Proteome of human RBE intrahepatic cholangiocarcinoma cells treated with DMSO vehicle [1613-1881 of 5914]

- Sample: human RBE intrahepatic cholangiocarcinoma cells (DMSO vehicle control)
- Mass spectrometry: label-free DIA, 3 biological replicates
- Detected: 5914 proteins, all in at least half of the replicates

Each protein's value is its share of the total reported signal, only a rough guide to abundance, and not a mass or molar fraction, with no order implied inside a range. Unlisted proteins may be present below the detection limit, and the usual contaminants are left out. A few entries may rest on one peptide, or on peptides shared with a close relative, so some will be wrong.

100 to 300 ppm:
- A0A1B0GVF1 (Uncharacterized protein)
- ABCC1 [P33527]
- ABTB3 [A6QL63]
- ACADVL [P49748]
- AFDN [P55196]
- AGPS [O00116]
- AHCTF1 [Q8WYP5]
- AIRIM [Q9NX04]
- AK1 [P00568]
- AKR1C4 [P17516]
- ALDH1B1 [P30837]
- ALDH3A2 [P51648]
- ALG2 [Q9H553]
- APPL1 [Q9UKG1]
- ARHGAP17 [Q68EM7]
- ARPC5 [O15511]
- ATP5PF [P18859]
- ATXN10 [Q9UBB4]
- BACC1 [Q8IXM2]
- BCAT1 [P54687]
- BRK1 [Q8WUW1]
- BUD23 [O43709]
- BYSL [Q13895]
- C8orf82 [Q6P1X6]
- CAV1 [Q03135]
- CAVIN1 [Q6NZI2]
- CC2D1A [Q6P1N0]
- CD109 [Q6YHK3]
- CHMP1A [Q9HD42]
- CHMP6 [I3L3E4]
- CIAPIN1 [Q6FI81]
- CLIC4 [Q9Y696]
- COG1 [Q8WTW3]
- CPNE3 [O75131]
- CRTAP [O75718]
- CUL3 [Q13618]
- DAZAP1 [Q96EP5]
- DCBLD2 [Q96PD2]
- DCTN4 [Q9UJW0]
- DDX19A [Q9NUU7]
- DDX49 [Q9Y6V7]
- DEGS1 [O15121]
- DENND10P1/DENND10 [Q6NSW5]
- DLAT [P10515]
- DMAC1 [Q96GE9]
- DNMT1 [P26358]
- DNTTIP2 [Q5QJE6]
- DPCD [Q9BVM2]
- DRG2 [P55039]
- DSP [P15924]
- DYNLL1 [P63167]
- ELAC2 [Q9BQ52]
- EMC1 [Q8N766]
- ERP44 [Q9BS26]
- EXOSC9 [Q06265]
- FAM83D [Q9H4H8]
- FHOD1 [Q9Y613]
- FKBP1A [P62942]
- FRYL [O94915]
- GADD45GIP1 [Q8TAE8]
- GATAD2A [Q86YP4]
- GBE1 [Q04446]
- GFPT1 [Q06210]
- GIT1 [Q9Y2X7]
- GOLGA2 [Q08379]
- GRSF1 [Q12849]
- GTSE1 [Q9NYZ3]
- HDDC3 [Q8N4P3]
- HMGN5 [P82970]
- HSP90AA4P [Q58FG1]
- HTRA2 [O43464]
- HYOU1 [Q9Y4L1]
- IAH1 [Q2TAA2]
- IGF2BP2 [Q9Y6M1]
- IGF2R [P11717]
- IL18 [Q14116]
- INPPL1 [O15357]
- IRF2BP2 [Q7Z5L9]
- ISOC1 [Q96CN7]
- JUP [P14923]
- KANK3 [Q6NY19]
- KDM1A [O60341]
- KIF11 [P52732]
- KIF22 [Q14807]
- KIFC3 [Q9BVG8]
- LACTB2 [Q53H82]
- LAMTOR1 [Q6IAA8]
- LBR [Q14739]
- LCLAT1 [Q6UWP7]
- LEMD3 [Q9Y2U8]
- LIMS1 [C9JF46]
- LLGL1 [Q15334]
- LUC7L [Q9NQ29]
- LYN [P07948]
- MANF [P55145]
- MAPKAP1 [Q9BPZ7]
- MARS2 [Q96GW9]
- MAVS [Q7Z434]
- MDC1 [Q14676]
- ME2 [P23368]
- MIPEP [Q99797]
- MOGS [Q13724]
- MORC2 [Q9Y6X9]
- MPST [P25325]
- MRPL15 [Q9P015]
- MRPL37 [Q9BZE1]
- MRPL43 [Q8N983]
- MSRB2 [Q9Y3D2]
- MTA2 [O94776]
- MTX1 [Q13505]
- MYADM [Q96S97]
- NBN [O60934]
- NCAPG [Q9BPX3]
- NDUFS6 [O75380]
- NFATC2IP [Q8NCF5]
- NFYC [Q13952]
- NIFK [Q9BYG3]
- NOMO1 [Q15155]
- NOP14 [P78316]
- NTMT1 [Q9BV86]
- OGA [O60502]
- P4HA1 [P13674]
- PAPOLA [P51003]
- PARD3 [Q8TEW0]
- PCMT1 [P22061]
- PDLIM7 [Q9NR12]
- PDP1 [Q9P0J1]
- PDS5A [Q29RF7]
- PLCB4 [Q15147]
- PLOD1 [Q02809]
- PML [P29590]
- PNO1 [Q9NRX1]
- POLD2 [P49005]
- PPP4R1 [Q8TF05]
- PPP4R2 [Q9NY27]
- PROSER2 [Q86WR7]
- PSMB5 [P28074]
- PSMD4 [P55036]
- PSMD7 [P51665]
- PSPH [P78330]
- PUM1 [Q14671]
- PYGO2 [Q9BRQ0]
- QSOX2 [Q6ZRP7]
- RAB11FIP1 [Q6WKZ4]
- RAB33B [Q9H082]
- RAB5B [P61020]
- RAB6A [P20340]
- RAD51C [O43502]
- RALB [P11234]
- RAMAC [Q9BTL3]
- RANBP1 [P43487]
- RANBP9 [Q96S59]
- RAP1A [P62834]
- RBM22 [Q9NW64]
- RDH11 [Q8TC12]
- RIN1 [Q13671]
- RMDN3 [Q96TC7]
- RMND1 [Q9NWS8]
- RPS19BP1 [Q86WX3]
- RRP1B [Q14684]
- RRP7A [Q9Y3A4]
- S100A4 [P26447]
- SCAMP1 [O15126]
- SCAMP3 [O14828]
- SCFD1 [Q8WVM8]
- SEPTIN10 [Q9P0V9]
- SET [Q01105]
- SH3GL1 [Q99961]
- SHCBP1 [Q8NEM2]
- SNX3 [O60493]
- SPINDOC [Q9BUA3]
- SRRM1 [Q8IYB3]
- SRRT [Q9BXP5]
- STEEP1 [Q9H5V9]
- STXBP3 [O00186]
- SUPT5H [O00267]
- SYAP1 [Q96A49]
- SYF2 [O95926]
- SYNGR2 [O43760]
- TARBP2 [Q15633]
- TBCC [Q15814]
- THOC2 [Q8NI27]
- THRAP3 [Q9Y2W1]
- TM9SF4 [Q92544]
- TMED8 [Q6PL24]
- TMX2 [Q9Y320]
- TOM1L2 [Q6ZVM7]
- TP53BP1 [Q12888]
- TPP1 [O14773]
- TRIM25 [Q14258]
- TSSK3 [Q96PN8]
- TUBA3C/TUBA3D [P0DPH7]
- TUBGCP2 [Q9BSJ2]
- UBQLN4 [Q9NRR5]
- UBXN7 [O94888]
- USP19 [E7ESU0]
- VAPB [O95292]
- VIT [B5MD45]
- VRK2 [Q86Y07]
- VRK3 [Q8IV63]
- VWA8 [A3KMH1]
- WASHC4 [Q2M389]
- WASL [O00401]
- WDR45B [Q5MNZ6]
- WDR82 [Q6UXN9]
- XPNPEP3 [Q9NQH7]
- YBX1 [P67809]
- YES1 [P07947]

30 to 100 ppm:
- ACY1 [Q03154]
- ADNP [Q9H2P0]
- AP3B1 [O00203]
- BCAT2 [O15382]
- BRD4 [O60885]
- BZW1 [Q7L1Q6]
- C8orf33 [Q9H7E9]
- CEMIP2 [Q9UHN6]
- CIAO1 [O76071]
- CIAO2A [Q9H5X1]
- CMTR1 [Q8N1G2]
- COL18A1 [P39060]
- CPSF7 [Q8N684]
- CSNK2A1 [P68400]
- CTSZ [Q9UBR2]
- DALRD3 [Q5D0E6]
- DBNL [Q9UJU6]
- DCAF8 [Q5TAQ9]
- DDX52 [Q9Y2R4]
- DMAP1 [Q9NPF5]
- FBXO3 [Q9UK99]
- FGF2 [P09038]
- FRY [Q5TBA9]
- FZD1 [Q9UP38]
- GLS [O94925]
- GPSM1 [A0A0A0MSK4]
- H0YIV9 (Glutamyl-tRNA(Gln) amidotransferase subunit C, mitochondrial)
- HDHD3 [Q9BSH5]
- KDM3B [Q7LBC6]
- KIF4A [O95239]
- LIMA1 [Q9UHB6]
- MOV10 [Q9HCE1]
- MRPL38 [Q96DV4]
- MZT2B [Q6NZ67]
- NPLOC4 [Q8TAT6]
- NUDT19 [A8MXV4]
- PBXIP1 [Q96AQ6]
- PIP5K1A [Q99755]
- POLR1H [Q9P1U0]
- PPP1R18 [Q6NYC8]
- PTPN3 [P26045]
- RAB8A [P61006]
- RBM12 [Q9NTZ6]
- SAMM50 [Q9Y512]
- SEMA4B [Q9NPR2]
- SLC39A10 [Q9ULF5]
- SLK [Q9H2G2]
- SMAD4 [Q13485]
- SNRNP200 [O75643]
- SNX4 [O95219]
- SNX9 [Q9Y5X1]
- SORD [Q00796]
- TBCD [Q9BTW9]
- TK2 [O00142]
- TMED9 [Q9BVK6]
- TNFAIP2 [Q03169]
- TRIP12 [A0A6Q8PHK0]
- TUBGCP3 [Q96CW5]
- USO1 [O60763]
- UTP3 [Q9NQZ2]
- WIZ [A0A669KAV7]